Mus musculus T-cell immunoreceptor with Ig and ITIM domains (Tigit)

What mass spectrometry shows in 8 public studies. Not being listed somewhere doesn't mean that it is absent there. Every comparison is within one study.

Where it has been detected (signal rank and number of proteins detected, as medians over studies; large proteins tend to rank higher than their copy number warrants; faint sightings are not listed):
Hepa 1-6 cells — no. 3000 of 6100 (2 studies, 1000 to 4900)
CD8+ T cells — no. 4800 of 7900 (1 study)
Th2 cells — no. 4900 of 7200 (1 study)

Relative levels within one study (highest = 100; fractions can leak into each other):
fractions of 4T1 cells: small extracellular vesicles 100, blebbisomes 12, motile vesicles 10, large extracellular vesicles 6

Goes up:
CD3/CD28 activation for 24 h vs non-stimulated, empty vector, in primary CD4+ T cells from mice transduced with an empty vector: quantified only in Control 24 h (n=4)
CD3/CD28 activation for 48 h vs non-stimulated, empty vector, in primary CD4+ T cells from mice transduced with an empty vector: quantified only in Control 48 h (n=4)

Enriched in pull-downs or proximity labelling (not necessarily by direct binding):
ZDHHC20 Y181G vs wild-type ZDHHC20, both with C18-Bz palmitate probe, in probe-labelled protein pull-downs from mouse PDA530 Met pancreatic cancer cells overexpressing ZDHHC20: quantified only in Y181G ZDHHC20 (n=4)

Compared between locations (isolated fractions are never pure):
MoVes vs small EVs, in extracellular vesicles from mouse 4T1 breast cancer cells: 9.2× lower (n=3)

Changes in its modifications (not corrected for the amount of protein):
Y224 and/or Y230 phosphotyrosine (P86176): Fgfr2 lacking exon 18 vs full-length Fgfr2, in mouse NMuMG mammary epithelial cells stably expressing the indicated construct: quantified only in Fgfr2-FL (n=3)